Culture medium of human BeWo cells exposed to 180 µM MEHP versus vehicle: negative-mode LC-MS

BeWo placental choriocarcinoma cells were given 180 µM mono(2-ethylhexyl) phthalate (MEHP) or DMSO vehicle for 24 hours, and the surrounding medium was collected. MEHP is the bioactive hydrolysis product of the common plasticizer DEHP. The medium was profiled by reversed-phase LC-MS in negative ion mode.

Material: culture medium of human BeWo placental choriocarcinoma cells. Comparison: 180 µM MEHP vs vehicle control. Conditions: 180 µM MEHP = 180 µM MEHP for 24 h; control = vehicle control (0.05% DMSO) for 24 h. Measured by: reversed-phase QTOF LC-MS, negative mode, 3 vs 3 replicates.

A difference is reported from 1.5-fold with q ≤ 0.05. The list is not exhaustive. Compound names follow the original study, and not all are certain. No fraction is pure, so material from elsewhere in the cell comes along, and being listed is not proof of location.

Of 56 compounds tested, 1 was higher and none lower in “180 µM MEHP” than in “control”.

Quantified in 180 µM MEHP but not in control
Phthalic acid  3/3 replicates

Phthalic acid, which most likely arises from the added MEHP, is detected only in medium from exposed cells.